## apt, Adenine phosphoribosyltransferase, Enterococcus faecalis [Q834G6]

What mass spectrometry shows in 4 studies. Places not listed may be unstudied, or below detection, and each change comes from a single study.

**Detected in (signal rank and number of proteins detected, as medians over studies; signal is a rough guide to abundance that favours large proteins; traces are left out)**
• biofilm (Proteus mirabilis with Enterococcus faecalis)	rank 600 of 5000 (1 study)
• cultured cells	rank 450 of 1700 (2 studies, 310 to 580)

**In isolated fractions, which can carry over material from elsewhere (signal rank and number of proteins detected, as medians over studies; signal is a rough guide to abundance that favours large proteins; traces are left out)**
• cultured cells, soluble fraction	rank 280 of 1500 (1 study)